Title: Homo sapiens Coatomer subunit delta (ARCN1) (entries 1 to 295 of 1180)

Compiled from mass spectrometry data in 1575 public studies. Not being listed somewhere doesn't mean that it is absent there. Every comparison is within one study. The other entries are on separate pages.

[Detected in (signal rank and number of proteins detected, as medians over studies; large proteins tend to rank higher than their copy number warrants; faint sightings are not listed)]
CHME3 cells; rank 71 of 3800 (1 study)
MDA-MB-231-LM2 cells; rank 140 of 5600 (1 study)
TIG-3 cells; rank 180 of 6700 (1 study)
HFFF-TERT fibroblasts (Homo sapiens with Vaccinia virus); rank 190 of 6900 (2 studies, 160 to 210)
HFFF-TERT fibroblasts; rank 190 of 6900 (2 studies, 170 to 210)
placenta barrier model; rank 200 of 7000 (1 study)
fibroblasts (Homo sapiens with Murine respirovirus); rank 210 of 7300 (1 study)
HFFF2 cells; rank 200 of 6700 (1 study)
RC-K8 cells; rank 230 of 7800 (1 study)
HLE-B3 cells; rank 180 of 4600 (1 study)
osteoblasts; rank 220 of 7100 (1 study)
THP-1 macrophages (Homo sapiens with Vaccinia virus); rank 230 of 7200 (1 study)
luminal progenitor cells; rank 210 of 5800 (1 study)
SNU-C5 cells (Homo sapiens with Escherichia coli); rank 260 of 9100 (1 study)
SNU-C5 cells; rank 260 of 8000 (1 study)
HFFF2 cells (Homo sapiens with Human betaherpesvirus 5); rank 240 of 6800 (1 study)
kidney tubular epithelial cells; rank 290 of 9200 (1 study)
cultured breast cell line; rank 250 of 6900 (1 study)
HaCaT cells (Homo sapiens with Human alphaherpesvirus 1); rank 240 of 5800 (1 study)
renal proximal tubular epithelial cells (Homo sapiens with BK polyomavirus); rank 280 of 7500 (1 study)
SNU-387 cells; rank 260 of 6300 (2 studies, 36 to 480)
1BR3-hTERT cells; rank 280 of 7400 (1 study)
cancer cell lines; rank 270 of 6900 (2 studies, 270 to 280)
SaOS-2 cells; rank 240 of 5400 (2 studies, 230 to 260)
renal proximal tubular epithelial cells; rank 290 of 7500 (1 study)
OKF6/TERT1 cells; rank 220 of 4100 (1 study)
pericytes; rank 280 of 6500 (1 study)
urothelial tumoroids; rank 210 of 3800 (1 study)
metastatic pancreatic ductal adenocarcinoma tumor; rank 290 of 7000 (1 study)
low-grade serous ovarian cancer cells; rank 200 of 3400 (1 study)
RERF-LC-KJ cells; rank 200 of 3300 (1 study)
PSN1 cells; rank 330 of 8900 (1 study)
brain endothelial cells; rank 340 of 8500 (1 study)
NCI-H1568 cells; rank 310 of 7200 (1 study)
LS1034 cells; rank 330 of 7900 (1 study)
MCF7 and T47D cells; rank 320 of 7400 (1 study)
mesenchymal stem cells; rank 260 of 4800 (4 studies, 110 to 300)
head and neck squamous cell carcinoma tumor; rank 370 of 9200 (1 study)
SW1463 cells; rank 360 of 8600 (1 study)
cardiac endothelial cells; rank 360 of 8400 (1 study)
Flp-In T-REx 293 cells; rank 350 of 8300 (1 study)
endothelial cells; rank 260 of 4300 (1 study)
ovarian clear cell carcinoma cells; rank 310 of 6100 (1 study)
bone marrow-derived mesenchymal stromal cells; rank 100 of 650 (1 study)
urothelial cells (Homo sapiens with BK polyomavirus); rank 340 of 7500 (1 study)
lung endothelial cells; rank 370 of 8500 (1 study)
RD cells (Homo sapiens with Enterovirus A71); rank 200 of 2600 (1 study)
kidney endothelial cells; rank 370 of 8500 (1 study)
MFM223 and MDA-MB-231 cells; rank 330 of 6900 (1 study)
C-28/I2 cells; rank 250 of 3800 (1 study)
brain microvascular endothelial cells; rank 280 of 4900 (5 studies, 260 to 420)
pancreatic stroma; rank 180 of 2000 (1 study)
Caco-2 cells (Homo sapiens with Severe acute respiratory syndrome coronavirus 2); rank 300 of 5100 (4 studies, 170 to 410)
urothelial cells; rank 360 of 7500 (1 study)
urothelial tumor cells; rank 250 of 3700 (1 study)
pancreatic neuroendocrine neoplasm; rank 350 of 7000 (1 study)
bone marrow plasma cells; rank 290 of 4900 (2 studies, 180 to 410)
SCC13 cells; rank 280 of 4400 (1 study)
liver endothelial cells; rank 380 of 8400 (1 study)
blood outgrowth endothelial cells; rank 380 of 8300 (1 study)
HFFF-TERT fibroblasts (Homo sapiens with Human betaherpesvirus 5); rank 350 of 7000 (2 studies, 340 to 360)
KM12 cells; rank 310 of 5500 (2 studies, 260 to 360)
KM12C cells; rank 350 of 6800 (1 study)
LM2 cells; rank 360 of 7400 (1 study)
mammary xenograft tumor (Homo sapiens with Mus musculus); rank 380 of 8100 (1 study)
Huh7 cells (Homo sapiens with SARS coronavirus); rank 340 of 6500 (1 study)
cultured cancer cells; rank 390 of 8300 (1 study)
SNU-423 cells; rank 350 of 6600 (1 study)
lymphoma cell lines; rank 410 of 9100 (1 study)
BJ-5ta cells; rank 350 of 6400 (1 study)
intestinal organoid monolayers (Homo sapiens with microbial community); rank 340 of 6300 (1 study)
fibroblasts (Homo sapiens with human cytomegalovirus); rank 350 of 6600 (1 study)
aortic endothelial cells; rank 340 of 6100 (2 studies)
HCCLM3 cells; rank 330 of 5800 (1 study)
iPSC-derived retinal pigment epithelium; rank 380 of 7600 (1 study)
valve interstitial cells; rank 380 of 7600 (1 study)
HFFF-TERT fibroblasts (Homo sapiens with human cytomegalovirus); rank 340 of 5800 (1 study)
pleura; rank 330 of 5500 (1 study)
Hep3B2.1-7 cells; rank 360 of 6600 (1 study)
BJ fibroblasts; rank 220 of 2500 (1 study)
oocytes; rank 200 of 1900 (1 study)
differentiated neural progenitor cells; rank 350 of 5900 (1 study)
WI-38 cells; rank 230 of 2500 (1 study)
bone marrow mesenchymal stem cells; rank 290 of 4000 (3 studies, 280 to 530)
KM12SM cells; rank 370 of 6700 (1 study)
cholangiocytes; rank 400 of 7500 (1 study)
WM239A cells; rank 390 of 7200 (1 study)
LS180 cells; rank 480 of 11000 (1 study)
ovarian tumor; rank 400 of 7300 (3 studies, 390 to 480)
GP2d cells; rank 370 of 6200 (1 study)
pancreatic duct-like organoids; rank 340 of 5200 (2 studies, 220 to 460)
1321N1 cells; rank 490 of 11000 (1 study)
dental pulp stem cells; rank 310 of 4400 (1 study)
KBM-7 cells; rank 410 of 7500 (1 study)
293T cells (Homo sapiens with Severe acute respiratory syndrome coronavirus 2); rank 410 of 7600 (1 study)
AC16 cells (Homo sapiens with Severe acute respiratory syndrome coronavirus 2); rank 310 of 4400 (1 study)
pericytes (Homo sapiens with Human immunodeficiency virus 1 with Severe acute respiratory syndrome coronavirus 2); rank 380 of 6500 (1 study)
tumor pericytes; rank 360 of 5600 (1 study)
myoblasts (Homo sapiens with Zika virus); rank 270 of 3300 (1 study)
U1 cells (Homo sapiens with Human immunodeficiency virus 1); rank 380 of 6400 (1 study)
lymphoblastoid cells; rank 290 of 3600 (2 studies, 270 to 310)
Caco-2 cells; rank 320 of 4500 (7 studies, 180 to 1100)
OCI cells; rank 260 of 2900 (1 study)
liver sinusoidal endothelial cells; rank 400 of 6800 (1 study)
fibroblasts; rank 370 of 5700 (6 studies, 160 to 680)
NALM-6 cells; rank 440 of 8100 (1 study)
pericytes (Homo sapiens with Severe acute respiratory syndrome coronavirus 2); rank 390 of 6500 (1 study)
HK-2 cells (Homo sapiens with Severe acute respiratory syndrome coronavirus 2); rank 320 of 4300 (1 study)
fibroblasts (Homo sapiens with Human betaherpesvirus 5); rank 410 of 6900 (1 study)
SK-N-SH cells (Homo sapiens with Severe acute respiratory syndrome coronavirus 2); rank 340 of 4600 (1 study)
low-grade serous ovarian carcinoma cell lines; rank 370 of 5500 (1 study)
internal thoracic artery endothelial cells; rank 270 of 3000 (1 study)
Panc 10.05 cells; rank 370 of 5500 (1 study)
HUVEC; rank 390 of 6000 (7 studies, 240 to 730)
OE19 cells; rank 290 of 3200 (1 study)
MEL202 R625G-DEG cells; rank 450 of 7900 (1 study)
HCA2 fibroblasts; rank 220 of 2000 (1 study)
UM-UC-3 cells; rank 330 of 4100 (2 studies, 320 to 340)
HPNE cells; rank 360 of 4900 (1 study)
dermal lymphatic endothelial cells; rank 350 of 4600 (1 study)
exocrine pancreas; rank 390 of 5800 (2 studies, 340 to 440)
T2 cells; rank 360 of 4700 (1 study)
Huh7 cells (Homo sapiens with Severe acute respiratory syndrome coronavirus 2); rank 400 of 5900 (2 studies, 320 to 480)
bronchial epithelial cells (Homo sapiens with Severe acute respiratory syndrome coronavirus 2); rank 380 of 5400 (1 study)
retinal pigment epithelium; rank 440 of 7100 (1 study)
myoblasts; rank 270 of 2700 (2 studies, 260 to 280)
mammary epithelial and breast cancer cell lines; rank 350 of 4300 (1 study)
bronchial epithelial cells (Homo sapiens with Severe acute respiratory syndrome-related coronavirus); rank 390 of 5400 (1 study)
tumor-associated macrophages; rank 360 of 4700 (2 studies, 240 to 490)
NCI-H838 cells; rank 300 of 3100 (1 study)
MDA-MB-231 cells; rank 350 of 4300 (38 studies, middle half 270 to 490)
GSC456 glioblastoma stem cells; rank 450 of 7000 (1 study)
endothelial colony forming cells; rank 490 of 8300 (1 study)
hepatic stellate cells; rank 430 of 6400 (1 study)
meibomian gland carcinoma cells; rank 330 of 3800 (1 study)
prostate cancer organoids; rank 460 of 7100 (1 study)
TEX cells; rank 450 of 6800 (1 study)
Tig120 fibroblasts; rank 320 of 3500 (1 study)
iPSC-derived astrocytes (Homo sapiens with JC polyomavirus); rank 480 of 7600 (1 study)
H292 cells; rank 230 of 1700 (1 study)
triple-negative breast cancer cells; rank 270 of 2300 (1 study)
astrocytes; rank 360 of 4000 (3 studies, 340 to 680)
cartilage chondrocytes; rank 310 of 3100 (1 study)
RMG-1 cells; rank 290 of 2500 (1 study)
gingival fibroblasts (Homo sapiens with Human alphaherpesvirus 1); rank 410 of 5200 (1 study)
epithelial cells; rank 300 of 2900 (1 study)
EA.hy926 cells; rank 510 of 7900 (2 studies, 330 to 690)
coronary artery endothelial cells; rank 360 of 3900 (4 studies, 300 to 530)
honeycomb cyst airway; rank 340 of 3500 (1 study)
hTERT RPE-1 cells; rank 490 of 7100 (3 studies, 390 to 860)
Huh1 cells; rank 440 of 5900 (2 studies, 400 to 490)
cancer-associated fibroblasts; rank 470 of 6700 (2 studies, 190 to 750)
NCI-H1975 cells; rank 430 of 5500 (2 studies, 340 to 520)
EGI-1 cells; rank 440 of 5800 (1 study)
LGG275 astrocytoma cells; rank 430 of 5300 (1 study)
osteosarcoma cells; rank 500 of 7100 (1 study)
N/TERT keratinocytes; rank 410 of 4700 (1 study)
T47D cells; rank 390 of 4300 (8 studies, middle half 320 to 480)
iPSC-derived microglia; rank 420 of 4800 (4 studies, 360 to 820)
LNCaP AI cells; rank 490 of 6700 (1 study)
Merkel cell carcinoma xenograft tumor (Homo sapiens with Mus musculus); rank 620 of 11000 (1 study)
cultured adipocytes; rank 470 of 6000 (1 study)
Huh7 cells; rank 490 of 6500 (14 studies, middle half 420 to 720)
glioma stem cells; rank 510 of 7000 (3 studies, 410 to 880)
lentoid bodies; rank 570 of 8700 (1 study)
cardiac fibroblasts; rank 340 of 3200 (2 studies, 280 to 410)
aortic smooth muscle cells; rank 440 of 5300 (1 study)
BPH1 cells; rank 240 of 1600 (1 study)
testis; rank 380 of 3900 (2 studies, 280 to 480)
IMR-90 cells; rank 540 of 7500 (1 study)
Flp-In 293 cells; rank 540 of 7700 (1 study)
bone marrow stromal stem cells; rank 380 of 3700 (1 study)
CD34+ hematopoietic stem/progenitor cells; rank 520 of 7000 (1 study)
HFF-1 cells; rank 430 of 4700 (4 studies, 390 to 560)
A-498 cells; rank 460 of 5300 (2 studies, 400 to 510)
JHOC-5 cells; rank 520 of 6900 (2 studies, 410 to 630)
PNT1A cells; rank 460 of 5300 (1 study)
KMS-34 cells; rank 430 of 4700 (1 study)
Panc-1 cells; rank 470 of 5600 (8 studies, middle half 450 to 520)
iPSC-derived endothelial cells; rank 520 of 6700 (1 study)
H9 embryonic stem cells; rank 430 of 4600 (1 study)
SKOV3-IP1 cells; rank 510 of 6300 (1 study)
SW1990 cells; rank 540 of 7000 (1 study)
skin fibroblasts; rank 400 of 3900 (10 studies, middle half 280 to 560)
MDA-MB-468 cells; rank 480 of 5600 (5 studies, 230 to 590)
bronchial epithelial cells; rank 390 of 3700 (3 studies, 280 to 520)
tumor; rank 510 of 6200 (1 study)
enteroids; rank 510 of 6300 (1 study)
SW480 cells; rank 520 of 6500 (9 studies, middle half 500 to 690)
Expi293F cells; rank 380 of 3400 (1 study)
iPSC-derived neural cells; rank 590 of 8300 (1 study)
SK-BR-3 cells; rank 480 of 5600 (3 studies, 180 to 820)
ileum; rank 390 of 3500 (1 study)
THP-1 macrophages; rank 410 of 4000 (10 studies, middle half 300 to 540)
ERα-CALUX cells; rank 450 of 4700 (1 study)
HEK293A cells; rank 430 of 4400 (1 study)
cervical squamous cell carcinoma cells; rank 520 of 6300 (1 study)
neuroepithelial stem cells; rank 370 of 3200 (1 study)
bladder cancer cell lines; rank 460 of 4900 (1 study)
gastric cancer cell lines; rank 570 of 7500 (1 study)
Huh7 cells (Homo sapiens with MERS coronavirus); rank 550 of 6900 (1 study)
TT cells; rank 600 of 8100 (1 study)
PC-3 cells; rank 510 of 5800 (10 studies, middle half 390 to 640)
trophectoderm-like cells; rank 620 of 8600 (1 study)
coronary artery smooth muscle cells; rank 400 of 3600 (2 studies)
skin organoid epidermis; rank 560 of 7100 (1 study)
HT-1080 cells; rank 480 of 5000 (5 studies, 390 to 800)
NCI-H929 cells; rank 620 of 8500 (1 study)
BT-549 cells; rank 520 of 5900 (4 studies, 500 to 810)
SUM159PT cells; rank 500 of 5600 (5 studies, 210 to 690)
MOLT-4 cells; rank 500 of 5600 (2 studies, 460 to 550)
lung tumor; rank 460 of 4700 (5 studies, 320 to 1100)
HAP1 cells; rank 570 of 7000 (12 studies, middle half 400 to 700)
HT-29 cells; rank 570 of 7100 (6 studies, 160 to 860)
H226 cells; rank 380 of 3100 (1 study)
THP-1 cells; rank 450 of 4400 (20 studies, middle half 400 to 700)
iPSC-derived cardioids; rank 460 of 4600 (1 study)
bone marrow stromal cells; rank 360 of 2800 (2 studies, 290 to 430)
HMEC-1 cells; rank 400 of 3300 (1 study)
giant cell tumor of bone cells; rank 580 of 7000 (1 study)
BT-474 cells; rank 520 of 5800 (4 studies, 210 to 660)
HepAD38 cells; rank 460 of 4400 (1 study)
293T cells; rank 500 of 5400 (2 studies, 420 to 590)
bile duct; rank 470 of 4600 (1 study)
A549-hACE2 cells (Homo sapiens with Severe acute respiratory syndrome coronavirus 2); rank 560 of 6700 (1 study)
VCaP cells; rank 550 of 6300 (2 studies, 540 to 550)
AsPC-1 cells; rank 440 of 4000 (3 studies, 420 to 480)
BLM cells; rank 610 of 7700 (1 study)
pancreatic cancer cells; rank 550 of 6300 (3 studies, 540 to 1200)
embryoid bodies; rank 590 of 7200 (1 study)
RD cells; rank 610 of 7700 (2 studies, 560 to 660)
iPSC-derived myoblasts; rank 520 of 5700 (1 study)
SD-1 cells; rank 520 of 5700 (1 study)
SK-MEL-147 cells; rank 620 of 8000 (1 study)
olfactory neuroepithelial cells; rank 380 of 2900 (1 study)
choroid plexus organoids; rank 550 of 6300 (1 study)
QH cells; rank 410 of 3500 (1 study)
HFF-1 cells (Homo sapiens with Human betaherpesvirus 5); rank 500 of 5100 (1 study)
A549-hACE2 cells; rank 580 of 6700 (1 study)
KM12L4a cells; rank 530 of 5600 (1 study)
BxPC-3 cells; rank 410 of 3300 (3 studies, 400 to 510)
UPMM2 cells; rank 380 of 3000 (1 study)
THP-1 cells (Homo sapiens with Semliki Forest virus); rank 500 of 4900 (1 study)
PC-3 and PC-3M cells; rank 360 of 2600 (1 study)
ovarian carcinoma; rank 470 of 4400 (1 study)
HPAF-II cells; rank 440 of 3800 (2 studies, 390 to 490)
breast tumor; rank 450 of 4100 (7 studies, 340 to 1000)
pancreatic tumor epithelium; rank 400 of 3200 (1 study)
dermal fibroblasts; rank 520 of 5300 (10 studies, middle half 330 to 700)
testicular peritubular cells; rank 360 of 2600 (2 studies)
Capan-2 cells; rank 350 of 2400 (3 studies, 280 to 440)
A673 cells; rank 550 of 5900 (2 studies, 540 to 560)
Mast97 cells; rank 670 of 8700 (1 study)
MM.1S cells; rank 540 of 5600 (8 studies, middle half 490 to 780)
Mono-Mac-6 cells; rank 560 of 6000 (1 study)
HEK293 Flp-In cells; rank 660 of 8400 (1 study)
SH-SY5Y cells; rank 610 of 7100 (16 studies, middle half 500 to 780)
peripheral blood mononuclear cells; rank 560 of 5900 (5 studies, 360 to 1000)
HEL cells; rank 540 of 5500 (1 study)
HMy2.C1R cells; rank 640 of 7700 (1 study)
mature monocyte-derived dendritic cells (Homo sapiens with human herpesvirus 1); rank 450 of 3800 (1 study)
iPSC-derived neuronal cells; rank 640 of 7600 (1 study)
Calu-3 cells (Homo sapiens with Severe acute respiratory syndrome coronavirus 2); rank 630 of 7400 (4 studies, 360 to 790)
LM3 cells; rank 530 of 5300 (1 study)
ARPE-19 cells; rank 600 of 6600 (2 studies, 460 to 730)
mesangial cells; rank 610 of 6800 (1 study)
colon goblet cells; rank 600 of 6800 (1 study)
microglia; rank 630 of 7200 (1 study)
germinal vesicle oocytes; rank 570 of 6000 (1 study)
bone marrow mesenchymal stromal cells; rank 510 of 4800 (2 studies, 340 to 690)
MAST109 cells; rank 690 of 8700 (1 study)
OCI-Ly1 cells; rank 660 of 7900 (1 study)
2-cell embryo; rank 580 of 6100 (1 study)
jejunal enterocytes; rank 580 of 6200 (1 study)
pancreas; rank 440 of 3600 (6 studies, 210 to 1000)
pancreatic islets; rank 510 of 4700 (3 studies, 480 to 600)
MM6 cells; rank 570 of 5900 (1 study)
SW1710 cells; rank 380 of 2500 (1 study)
A375 cells; rank 560 of 5600 (16 studies, middle half 430 to 650)
SGBS preadipocytes; rank 380 of 2600 (1 study)
low-density neutrophils; rank 430 of 3200 (1 study)
articular chondrocytes; rank 480 of 4000 (2 studies, 390 to 560)
HPDE cells; rank 380 of 2500 (1 study)
A549 cells (Homo sapiens with Human adenovirus C serotype 5); rank 560 of 5600 (1 study)
decidua; rank 330 of 1900 (1 study)
Hs 578T cells; rank 570 of 5600 (2 studies, 500 to 630)
telencephalic organoids; rank 580 of 5900 (1 study)
patient-derived tumoroids; rank 620 of 6600 (1 study)
hCMEC/D3 cells; rank 560 of 5500 (2 studies, 480 to 650)
Ishikawa cells; rank 560 of 5400 (2 studies, 420 to 690)
GAMG cells; rank 640 of 7000 (2 studies, 570 to 700)
A2780 cells; rank 600 of 6100 (4 studies, 430 to 1200)
OECM-1 cells; rank 630 of 6700 (1 study)
neural stem cells; rank 700 of 8400 (2 studies, 590 to 810)
Ewing sarcoma xenograft tumors (Homo sapiens with Mus musculus); rank 580 of 5600 (1 study)